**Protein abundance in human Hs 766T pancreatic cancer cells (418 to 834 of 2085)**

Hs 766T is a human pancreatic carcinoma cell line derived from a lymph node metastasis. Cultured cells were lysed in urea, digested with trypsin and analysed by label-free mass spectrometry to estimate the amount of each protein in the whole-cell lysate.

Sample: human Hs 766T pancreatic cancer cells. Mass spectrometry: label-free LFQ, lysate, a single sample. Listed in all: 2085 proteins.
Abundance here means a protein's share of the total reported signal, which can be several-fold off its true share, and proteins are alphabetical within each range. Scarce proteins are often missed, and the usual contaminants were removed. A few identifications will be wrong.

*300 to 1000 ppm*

| gene | description |
| --- | --- |
| A1BG | Alpha-1B-glycoprotein |
| ACO2 | Aconitate hydratase, mitochondrial |
| ACOT7/ACOT7L | Cytosolic acyl coenzyme A thioester hydrolase |
| ACTR2 | Actin-related protein 2 |
| ADSS2 | Adenylosuccinate synthetase isozyme 2 |
| ANP32A/ANP32D/ANP32CP | Acidic leucine-rich nuclear phosphoprotein 32 family member A |
| ANXA6 | Annexin A6 |
| ANXA7 | Annexin A7 |
| AP2B1 | AP-2 complex subunit beta |
| APRT | Adenine phosphoribosyltransferase |
| ARCN1 | Coatomer subunit delta |
| ARPC1B | Actin-related protein 2/3 complex subunit 1B |
| BANF1 | Barrier-to-autointegration factor |
| BOLA2 | BolA-like protein 2 |
| BTF3 | Transcription factor BTF3 |
| C1QBP | Complement component 1 Q subcomponent-binding protein, mitochondrial |
| CANX | Calnexin |
| CAPRIN1 | Caprin-1 |
| CAVIN2 | Caveolae-associated protein 2 |
| CD59 | CD59 glycoprotein |
| CDC37 | Hsp90 co-chaperone Cdc37 |
| CLTB | Clathrin light chain B |
| CMPK1 | UMP-CMP kinase |
| CNN2 | Calponin-2 |
| COPB1 | Coatomer subunit beta |
| CTNND1 | Catenin delta-1 |
| DARS1 | Aspartate--tRNA ligase, cytoplasmic |
| DLD | Dihydrolipoyl dehydrogenase, mitochondrial |
| DNAJA1 | DnaJ homolog subfamily A member 1 |
| ECHS1 | Enoyl-CoA hydratase, mitochondrial |
| EIF2S1 | Eukaryotic translation initiation factor 2 subunit 1 |
| EIF2S2 | Eukaryotic translation initiation factor 2 subunit 2 |
| EIF3I | Eukaryotic translation initiation factor 3 subunit I |
| EIF3L | Eukaryotic translation initiation factor 3 subunit L |
| ERH | Enhancer of rudimentary homolog |
| ETFA | Electron transfer flavoprotein subunit alpha, mitochondrial |
| FARSB | Phenylalanine--tRNA ligase beta subunit |
| FDPS | Farnesyl pyrophosphate synthase |
| FH | Fumarate hydratase, mitochondrial |
| FKBP1A | Peptidyl-prolyl cis-trans isomerase FKBP1A |
| FKBP4 | Peptidyl-prolyl cis-trans isomerase FKBP4 |
| GLRX3 | Glutaredoxin-3 |
| GOT1 | Aspartate aminotransferase, cytoplasmic |
| GSPT1/GSPT2 | Eukaryotic peptide chain release factor GTP-binding subunit ERF3A |
| H1-5 | Histone H1.5 |
| HARS1 | Histidine--tRNA ligase, cytoplasmic |
| HLA-A/HLA-F | HLA class I histocompatibility antigen, A alpha chain |
| HNRNPR | Heterogeneous nuclear ribonucleoprotein R |
| HUWE1 | E3 ubiquitin-protein ligase HUWE1 |
| ITGB1 | Integrin beta-1 |
| KIF5B/KIF5C | Kinesin-1 heavy chain |
| LAMP1 | Lysosome-associated membrane glycoprotein 1 |
| LAP3 | Cytosol aminopeptidase |
| LTA4H | Leukotriene A-4 hydrolase |
| MAT2A/MAT1A | S-adenosylmethionine synthase isoform type-2 |
| MTAP | S-methyl-5'-thioadenosine phosphorylase |
| MTPN | Myotrophin |
| NPEPPS/NPEPPSL1 | Puromycin-sensitive aminopeptidase |
| NUMA1 | Nuclear mitotic apparatus protein 1 |
| NUTF2 | Nuclear transport factor 2 |
| PAK2 | Serine/threonine-protein kinase PAK 2 |
| PDLIM5 | PDZ and LIM domain protein 5 |
| PFKFB2/PFKFB4 | 6-phosphofructo-2-kinase/fructose-2,6-bisphosphatase 2 |
| PHB2 | Prohibitin-2 |
| PLIN3 | Perilipin-3 |
| PODXL | Podocalyxin |
| PPP2CA | Serine/threonine-protein phosphatase 2A catalytic subunit alpha isoform |
| PRMT1/PRMT8 | Protein arginine N-methyltransferase 1 |
| PSMA3 | Proteasome subunit alpha type-3 |
| PSMB1 | Proteasome subunit beta type-1 |
| PSMB2 | Proteasome subunit beta type-2 |
| PSMC2 | 26S proteasome regulatory subunit 7 |
| PSMC3 | 26S proteasome regulatory subunit 6A |
| PSMC4 | 26S proteasome regulatory subunit 6B |
| PSMD1 | 26S proteasome non-ATPase regulatory subunit 1 |
| PYGL | Glycogen phosphorylase, liver form |
| QARS1 | Glutamine--tRNA ligase |
| RAB11B/RAB11A | Ras-related protein Rab-11B |
| RAC1/RAC3 | Ras-related C3 botulinum toxin substrate 1 |
| RAD23B | UV excision repair protein RAD23 homolog B |
| RALY | RNA-binding protein Raly |
| RANGAP1 | Ran GTPase-activating protein 1 |
| RNPEP | Aminopeptidase B |
| RPL23 | Large ribosomal subunit protein uL14 |
| RPL24 | Large ribosomal subunit protein eL24 |
| RPL30 | Large ribosomal subunit protein eL30 |
| RPL35A | Large ribosomal subunit protein eL33 |
| RPL36A | Large ribosomal subunit protein eL42 |
| RPS15A | Small ribosomal subunit protein uS8 |
| RPS17 | Small ribosomal subunit protein eS17 |
| RPS20 | Small ribosomal subunit protein uS10 |
| RPS23 | Small ribosomal subunit protein uS12 |
| RPS27 | Small ribosomal subunit protein eS27 |
| RUVBL2 | RuvB-like 2 |
| SERBP1 | SERPINE1 mRNA-binding protein 1 |
| SF3B1 | Splicing factor 3B subunit 1 |
| SF3B3 | Splicing factor 3B subunit 3 |
| SLC25A3 | Solute carrier family 25 member 3 |
| SLC2A1 | Solute carrier family 2, facilitated glucose transporter member 1 |
| SLK | STE20-like serine/threonine-protein kinase |
| SNRNP70 | U1 small nuclear ribonucleoprotein 70 kDa |
| SRSF2 | Serine/arginine-rich splicing factor 2 |
| SRSF3 | Serine/arginine-rich splicing factor 3 |
| SRSF6 | Serine/arginine-rich splicing factor 6 |
| SSBP1 | Single-stranded DNA-binding protein, mitochondrial |
| STAT1 | Signal transducer and activator of transcription 1-alpha/beta |
| STMN1/STMN4/SREBF1 | Stathmin |
| STOML2 | Stomatin-like protein 2, mitochondrial |
| STRAP | Serine-threonine kinase receptor-associated protein |
| SUPT16H | FACT complex subunit SPT16 |
| TMPO | Lamina-associated polypeptide 2, isoform alpha |
| TNPO1 | Transportin-1 |
| TPD52L2 | Tumor protein D54 |
| TTLL12 | Tubulin--tyrosine ligase-like protein 12 |
| TUBA1C | Tubulin alpha-1C chain |
| TXNDC5 | Thioredoxin domain-containing protein 5 |
| UBE2L3/UBE2L5 | Ubiquitin-conjugating enzyme E2 L3 |
| UBE2N/UBE2NL | Ubiquitin-conjugating enzyme E2 N |
| UBE2V1 | Ubiquitin-conjugating enzyme E2 variant 1 |
| UGDH | UDP-glucose 6-dehydrogenase |
| YWHAH | 14-3-3 protein eta |

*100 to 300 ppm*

| gene | protein |
| --- | --- |
| ABCC1 | Multidrug resistance-associated protein 1 |
| ABCE1 | ATP-binding cassette sub-family E member 1 |
| ACADM | Medium-chain specific acyl-CoA dehydrogenase, mitochondrial |
| ACADVL | Very long-chain specific acyl-CoA dehydrogenase, mitochondrial |
| ACTR1A | Alpha-centractin |
| ADH5 | Alcohol dehydrogenase class-3 |
| ADIRF | Adipogenesis regulatory factor |
| ADK | Adenosine kinase |
| AIF1L | Allograft inflammatory factor 1-like |
| AIFM1 | Apoptosis-inducing factor 1, mitochondrial |
| AIMP1 | Aminoacyl tRNA synthase complex-interacting multifunctional protein 1 |
| AIMP2 | Aminoacyl tRNA synthase complex-interacting multifunctional protein 2 |
| AK2 | Adenylate kinase 2, mitochondrial |
| AKR1A1 | Aldo-keto reductase family 1 member A1 |
| ALDH18A1 | Delta-1-pyrroline-5-carboxylate synthase |
| ALDH7A1 | Alpha-aminoadipic semialdehyde dehydrogenase |
| ANK1 | Ankyrin-1 |
| ANP32B | Acidic leucine-rich nuclear phosphoprotein 32 family member B |
| ANXA4 | Annexin A4 |
| ANXA8 | Annexin A8 |
| AP2A1 | AP-2 complex subunit alpha-1 |
| APEX1 | DNA repair nuclease/redox regulator APEX1 |
| ARHGAP1 | Rho GTPase-activating protein 1 |
| ARHGDIB | Rho GDP-dissociation inhibitor 2 |
| ARPC2 | Actin-related protein 2/3 complex subunit 2 |
| ARPC3 | Actin-related protein 2/3 complex subunit 3 |
| ARPC4 | Actin-related protein 2/3 complex subunit 4 |
| ARPC5 | Actin-related protein 2/3 complex subunit 5 |
| ATAD3A/ATAD3C | ATPase family AAA domain-containing protein 3A |
| ATOX1 | Copper transport protein ATOX1 |
| ATP2A2/ATP2A1/ATP2A3 | Sarcoplasmic/endoplasmic reticulum calcium ATPase 2 |
| ATP5F1D | ATP synthase F(1) complex subunit delta, mitochondrial |
| ATP5PD | ATP synthase peripheral stalk subunit d, mitochondrial |
| ATP5PO | ATP synthase peripheral stalk subunit OSCP, mitochondrial |
| ATP6V1A | V-type proton ATPase catalytic subunit A |
| ATP6V1B2/ATP6V1B1 | V-type proton ATPase subunit B, brain isoform |
| BUB3 | Mitotic checkpoint protein BUB3 |
| BZW2 | eIF5-mimic protein 1 |
| C4A/C4B | Complement C4-A |
| CAD/CPS1 | Multifunctional protein CAD |
| CALD1/PPFIA2/PPFIA1 | Caldesmon |
| CAPG | Macrophage-capping protein |
| CAPZA2 | F-actin-capping protein subunit alpha-2 |
| CBR3 | Carbonyl reductase [NADPH] 3 |
| CCAR2 | Cell cycle and apoptosis regulator protein 2 |
| CCDC6 | Coiled-coil domain-containing protein 6 |
| CD9 | CD9 antigen |
| CDC42 | Cell division control protein 42 homolog |
| CHMP4B/CHMP4BP1 | Charged multivesicular body protein 4b |
| CNPY2 | Protein canopy homolog 2 |
| COPE | Coatomer subunit epsilon |
| COPZ1 | Coatomer subunit zeta-1 |
| CORO1B | Coronin-1B |
| CORO1C | Coronin-1C |
| COX4I1 | Cytochrome c oxidase subunit 4 isoform 1, mitochondrial |
| COX5A | Cytochrome c oxidase subunit 5A, mitochondrial |
| COX6B1 | Cytochrome c oxidase subunit 6B1 |
| CPNE3/CPNE8/CPNE5/… | Copine-3 |
| CSDE1 | Cold shock domain-containing protein E1 |
| CSRP1 | Cysteine and glycine-rich protein 1 |
| CTNNB1 | Catenin beta-1 |
| CTSD | Cathepsin D |
| CUL4B | Cullin-4B |
| CYRIB/CYRIA | CYFIP-related Rac1 interactor B |
| DBNL | Drebrin-like protein |
| DCTN2 | Dynactin subunit 2 |
| DDT/DDTL | D-dopachrome decarboxylase |
| DDX1 | ATP-dependent RNA helicase DDX1 |
| DDX17 | Probable ATP-dependent RNA helicase DDX17 |
| DDX21 | Nucleolar RNA helicase 2 |
| DEK | Protein DEK |
| DHX15 | ATP-dependent RNA helicase DHX15 |
| DIAPH1 | Protein diaphanous homolog 1 |
| DLST | Dihydrolipoyllysine-residue succinyltransferase component of 2-oxoglutarate dehydrogenase complex, mitochondrial |
| DNAJA2 | DnaJ homolog subfamily A member 2 |
| DNAJC8 | DnaJ homolog subfamily C member 8 |
| DNM1L | Dynamin-1-like protein |
| DPP3 | Dipeptidyl peptidase 3 |
| DTYMK | Thymidylate kinase |
| DYNLL1 | Dynein light chain 1, cytoplasmic |
| EFHD2/EFHD1 | EF-hand domain-containing protein D2 |
| EHD4 | EH domain-containing protein 4 |
| EIF2A | Eukaryotic translation initiation factor 2A |
| EIF3D | Eukaryotic translation initiation factor 3 subunit D |
| EIF3F | Eukaryotic translation initiation factor 3 subunit F |
| EIF3G | Eukaryotic translation initiation factor 3 subunit G |
| EIF3H | Eukaryotic translation initiation factor 3 subunit H |
| EIF4A3 | Eukaryotic initiation factor 4A-III |
| EIF4B | Eukaryotic translation initiation factor 4B |
| EIF4G2 | Eukaryotic translation initiation factor 4 gamma 2 |
| ELAVL1/ELAVL2 | ELAV-like protein 1 |
| ELOB | Elongin-B |
| ELOC | Elongin-C |
| EPHA2/EPHA6/EPHB1/… | Ephrin type-A receptor 2 |
| ERP29 | Endoplasmic reticulum resident protein 29 |
| ERP44 | Endoplasmic reticulum resident protein 44 |
| ETF1 | Eukaryotic peptide chain release factor subunit 1 |
| ETFB | Electron transfer flavoprotein subunit beta |
| EWSR1 | RNA-binding protein EWS |
| FABP5/FABP5P3 | Fatty acid-binding protein 5 |
| FBL | rRNA 2'-O-methyltransferase fibrillarin |
| FEN1 | Flap endonuclease 1 |
| FLII | Protein flightless-1 homolog |
| FXR1 | RNA-binding protein FXR1 |
| GCLM | Glutamate--cysteine ligase regulatory subunit |
| GCN1 | Stalled ribosome sensor GCN1 |
| GDI1 | Rab GDP dissociation inhibitor alpha |
| GFPT1 | Glutamine--fructose-6-phosphate aminotransferase [isomerizing] 1 |
| GLO1 | Lactoylglutathione lyase |
| GLS | Glutaminase kidney isoform, mitochondrial |
| GNAI2/GNAO1/GNAT1/… | Guanine nucleotide-binding protein G(i) subunit alpha-2 |
| GNB1/GNB3 | Guanine nucleotide-binding protein G(I)/G(S)/G(T) subunit beta-1 |
| GRHPR | Glyoxylate reductase/hydroxypyruvate reductase |
| GRPEL1 | GrpE protein homolog 1, mitochondrial |
| GSN/DNAI7 | Gelsolin |
| H2AC21 | Histone H2A type 2-B |
| HADHB | Trifunctional enzyme subunit beta, mitochondrial |
| HK1 | Hexokinase-1 |
| HNRNPDL | Heterogeneous nuclear ribonucleoprotein D-like |
| HNRNPH3 | Heterogeneous nuclear ribonucleoprotein H3 |
| HNRNPUL2 | Heterogeneous nuclear ribonucleoprotein U-like protein 2 |
| HPRT1 | Hypoxanthine-guanine phosphoribosyltransferase |
| HSD17B4 | Peroxisomal multifunctional enzyme type 2 |
| HTRA1 | Serine protease HTRA1 |
| IMMT | MICOS complex subunit MIC60 |
| INF2 | Inverted formin-2 |
| ITPA | Inosine triphosphate pyrophosphatase |
| KHDRBS1/KHDRBS2/KHDRBS3 | KH domain-containing, RNA-binding, signal transduction-associated protein 1 |
| KLC1 | Kinesin light chain 1 |
| KPNA2 | Importin subunit alpha-1 |
| KPNA4 | Importin subunit alpha-3 |
| KPNA6/KPNA5 | Importin subunit alpha-7 |
| LCP1 | Plastin-2 |
| LRRC47 | Leucine-rich repeat-containing protein 47 |
| LRRFIP1 | Leucine-rich repeat flightless-interacting protein 1 |
| LUC7L2/FMC1 | Putative RNA-binding protein Luc7-like 2 |
| MACF1 | Microtubule-actin cross-linking factor 1, isoforms 1/2/3/4/5 |
| MANF | Mesencephalic astrocyte-derived neurotrophic factor |
| MAP4 | Microtubule-associated protein 4 |
| MARCKS | Myristoylated alanine-rich C-kinase substrate |
| MARS1 | Methionine--tRNA ligase, cytoplasmic |
| MCM2 | DNA replication licensing factor MCM2 |
| MCM3 | DNA replication licensing factor MCM3 |
| MCM6 | DNA replication licensing factor MCM6 |
| MCM7 | DNA replication licensing factor MCM7 |
| MX1/MX2 | Interferon-induced GTP-binding protein Mx1 |
| MYL1/MYL3 | Myosin light chain 1/3, skeletal muscle isoform |
| MYO1B/MYO1A | Unconventional myosin-Ib |
| MYO1C | Unconventional myosin-Ic |
| NAA15/NAA16 | N-alpha-acetyltransferase 15, NatA auxiliary subunit |
| NANS | N-acetylneuraminate-9-phosphate synthase |
| NAP1L4 | Nucleosome assembly protein 1-like 4 |
| NARS1 | Asparagine--tRNA ligase, cytoplasmic |
| NIBAN2 | Protein Niban 2 |
| NIT2 | Omega-amidase NIT2 |
| NSFL1C | NSFL1 cofactor p47 |
| NT5E | 5'-nucleotidase |
| NUDT21 | Cleavage and polyadenylation specificity factor subunit 5 |
| NUP155 | Nuclear pore complex protein Nup155 |
| NUP93 | Nuclear pore complex protein Nup93 |
| OAT | Ornithine aminotransferase, mitochondrial |
| OTUB1 | Ubiquitin thioesterase OTUB1 |
| PACSIN2 | Protein kinase C and casein kinase substrate in neurons protein 2 |
| PAFAH1B2 | Platelet-activating factor acetylhydrolase IB subunit alpha2 |
| PALLD | Palladin |
| PARP1 | Poly [ADP-ribose] polymerase 1 |
| PDCD6 | Programmed cell death protein 6 |
| PDHB | Pyruvate dehydrogenase E1 component subunit beta, mitochondrial |
| PFAS | Phosphoribosylformylglycinamidine synthase |
| PFDN2 | Prefoldin subunit 2 |
| PFDN5 | Prefoldin subunit 5 |
| PGLS | 6-phosphogluconolactonase |
| PGM1 | Phosphoglucomutase-1 |
| PIR | Pirin |
| PLCB3 | 1-phosphatidylinositol 4,5-bisphosphate phosphodiesterase beta-3 |
| PLS1 | Plastin-1 |
| PNP | Purine nucleoside phosphorylase |
| PPP1R14B/LIMK2 | Protein phosphatase 1 regulatory subunit 14B |
| PRDX4 | Peroxiredoxin-4 |
| PRPF19 | Pre-mRNA-processing factor 19 |
| PRPF8 | Pre-mRNA-processing-splicing factor 8 |
| PRPS1 | Ribose-phosphate pyrophosphokinase 1 |
| PSMA2 | Proteasome subunit alpha type-2 |
| PSMB3 | Proteasome subunit beta type-3 |
| PSMB4 | Proteasome subunit beta type-4 |
| PSMB5 | Proteasome subunit beta type-5 |
| PSMB6 | Proteasome subunit beta type-6 |
| PSMB7 | Proteasome subunit beta type-7 |
| PSMC1 | 26S proteasome regulatory subunit 4 |
| PSMC5 | 26S proteasome regulatory subunit 8 |
| PSMC6 | 26S proteasome regulatory subunit 10B |
| PSMD11 | 26S proteasome non-ATPase regulatory subunit 11 |
| PSMD13 | 26S proteasome non-ATPase regulatory subunit 13 |
| PSMD14 | 26S proteasome non-ATPase regulatory subunit 14 |
| PSMD3 | 26S proteasome non-ATPase regulatory subunit 3 |
| PSMD4 | 26S proteasome non-ATPase regulatory subunit 4 |
| PSMD5 | 26S proteasome non-ATPase regulatory subunit 5 |
| PSMD6 | 26S proteasome non-ATPase regulatory subunit 6 |
| PSMD7 | 26S proteasome non-ATPase regulatory subunit 7 |
| PTGR1 | Prostaglandin reductase 1 |
| PUF60 | Poly(U)-binding-splicing factor PUF60 |
| RAB14 | Ras-related protein Rab-14 |
| RAB2A/RAB2B | Ras-related protein Rab-2A |
| RAB6A | Ras-related protein Rab-6A |
| RAP1B/RAP1BL | Ras-related protein Rap-1b |
| RBM14 | RNA-binding protein 14 |
| RBM8A | RNA-binding protein 8A |
| RCC1 | Regulator of chromosome condensation |
| RCC2 | Protein RCC2 |
| RCN1 | Reticulocalbin-1 |
| REXO2 | Oligoribonuclease, mitochondrial |
| RIC8A | Chaperone Ric-8A |
| RPL14 | Large ribosomal subunit protein eL14 |
| RPL35 | Large ribosomal subunit protein uL29 |
| RPL36 | Large ribosomal subunit protein eL36 |
| RPL37A/RPL37AP8 | Large ribosomal subunit protein eL43 |
| RPN1 | Dolichyl-diphosphooligosaccharide--protein glycosyltransferase subunit 1 |
| RPS10/RPS10P5 | Small ribosomal subunit protein eS10 |
| RPS15 | Small ribosomal subunit protein uS19 |
| RPS24 | Small ribosomal subunit protein eS24 |
| RPS29 | Small ribosomal subunit protein uS14 |
| RRBP1 | Ribosome-binding protein 1 |
| RSL1D1 | Ribosomal L1 domain-containing protein 1 |
| RTCB | RNA-splicing ligase RtcB homolog |
| S100A13 | Protein S100-A13 |
| S100A16 | Protein S100-A16 |
| SAFB | Scaffold attachment factor B1 |
| SAMHD1 | Deoxynucleoside triphosphate triphosphohydrolase SAMHD1 |
| SAR1A | Small COPII coat GTPase SAR1A |
| SARS1 | Serine--tRNA ligase, cytoplasmic |
| SBDS | Ribosome maturation protein SBDS |
| SCP2 | Sterol carrier protein 2 |
| SCRN1 | Secernin-1 |
| SDCBP | Syntenin-1 |
| SEC13 | Protein SEC13 homolog |
| SEC23A | Protein transport protein Sec23A |
| SEC31A | Protein transport protein Sec31A |
| SF1 | Splicing factor 1 |
| SF3A1 | Splicing factor 3A subunit 1 |
| SF3A3 | Splicing factor 3A subunit 3 |
| SF3B2 | Splicing factor 3B subunit 2 |
| SHMT2 | Serine hydroxymethyltransferase, mitochondrial |
| SKP1 | S-phase kinase-associated protein 1 |
| SLC7A5/SLC7A7/SLC7A6 | Large neutral amino acids transporter small subunit 1 |
| SLIRP | SRA stem-loop-interacting RNA-binding protein, mitochondrial |
| SMC3 | Structural maintenance of chromosomes protein 3 |
| SMC4 | Structural maintenance of chromosomes protein 4 |
| SMS | Spermine synthase |
| SNRNP200 | U5 small nuclear ribonucleoprotein 200 kDa helicase |
| SNRPB/SNRPN | Small nuclear ribonucleoprotein-associated proteins B and B' |
| SNRPD1 | Small nuclear ribonucleoprotein Sm D1 |
| SNRPD3 | Small nuclear ribonucleoprotein Sm D3 |
| SNRPE | Small nuclear ribonucleoprotein E |
| SNRPF | Small nuclear ribonucleoprotein F |
| SNU13 | NHP2-like protein 1 |
| SRM | Spermidine synthase |
| SRSF7 | Serine/arginine-rich splicing factor 7 |
| SSRP1 | FACT complex subunit SSRP1 |
| STAG2/STAG3 | Cohesin subunit SA-2 |
| STAU1 | Double-stranded RNA-binding protein Staufen homolog 1 |
| SUB1 | Activated RNA polymerase II transcriptional coactivator p15 |
| SUMO2/SUMO4 | Small ubiquitin-related modifier 2 |
| SWAP70 | Switch-associated protein 70 |
| TARDBP | TAR DNA-binding protein 43 |
| TBCA | Tubulin-specific chaperone A |
| TES | Testin |
| THRAP3 | Thyroid hormone receptor-associated protein 3 |
| TMOD3/TMOD2 | Tropomodulin-3 |
| TNKS1BP1 | 182 kDa tankyrase-1-binding protein |
| TOMM34 | Mitochondrial import receptor subunit TOM34 |
| TPM2 | Tropomyosin beta chain |
| TPP2 | Tripeptidyl-peptidase 2 |
| TPR | Nucleoprotein TPR |
| TRA2B | Transformer-2 protein homolog beta |
| TRIM25 | E3 ubiquitin/ISG15 ligase TRIM25 |
| TRIP13 | Pachytene checkpoint protein 2 homolog |
| TUBA1A/TUBA3D/TUBA3C/… | Tubulin alpha-1A chain |
| TXNDC17 | Thioredoxin domain-containing protein 17 |
| TXNL1 | Thioredoxin-like protein 1 |
| U2AF1/U2AF1L4 | Splicing factor U2AF 35 kDa subunit |
| U2AF2 | Splicing factor U2AF 65 kDa subunit |
| UBAP2L | Ubiquitin-associated protein 2-like |
| UBE2D3/UBE2D2 | Ubiquitin-conjugating enzyme E2 D3 |
| UBE2I | SUMO-conjugating enzyme UBC9 |
| UBQLN1 | Ubiquilin-1 |
| UCHL3 | Ubiquitin carboxyl-terminal hydrolase isozyme L3 |
| UQCRC2 | Cytochrome b-c1 complex subunit 2, mitochondrial |
| UQCRH/UQCRHL | Cytochrome b-c1 complex subunit 6, mitochondrial |
| USO1/DENND4C | General vesicular transport factor p115 |
| USP14 | Ubiquitin carboxyl-terminal hydrolase 14 |
| USP5 | Ubiquitin carboxyl-terminal hydrolase 5 |
| VAMP3 | Vesicle-associated membrane protein 3 |
| VARS1 | Valine--tRNA ligase |
| VASP | Vasodilator-stimulated phosphoprotein |
| VBP1 | Prefoldin subunit 3 |
| VDAC3 | Non-selective voltage-gated ion channel VDAC3 |